Prom1 – Prominin 1 in Rattus norvegicus [A0A0G2JWD0]

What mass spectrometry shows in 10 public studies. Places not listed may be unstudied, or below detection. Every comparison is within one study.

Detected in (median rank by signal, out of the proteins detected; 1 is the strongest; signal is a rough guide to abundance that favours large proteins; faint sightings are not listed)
urine — #130 of 1900 (1 study)
bronchoalveolar lavage fluid — #350 of 1100 (1 study)
kidney — #1700 of 7300 (3 studies, 1600 to 2000)
kidney tubules — #2000 of 5900 (1 study)
heart primordium — #2400 of 7200 (1 study)
lung — #2600 of 7600 (2 studies, 2600 to 2700)
glomerulus — #2800 of 6200 (1 study)
prostate — #2300 of 3900 (1 study)
submandibular gland — #2700 of 4700 (1 study)
heart — #4100 of 6700 (1 study)

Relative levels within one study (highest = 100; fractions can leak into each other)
kidney 100, lung 42, testis 7

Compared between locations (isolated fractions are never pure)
lung vs kidney, in Rattus norvegicus: 2.5× lower (n=4)
testis vs kidney, in Rattus norvegicus: 13× lower (n=4)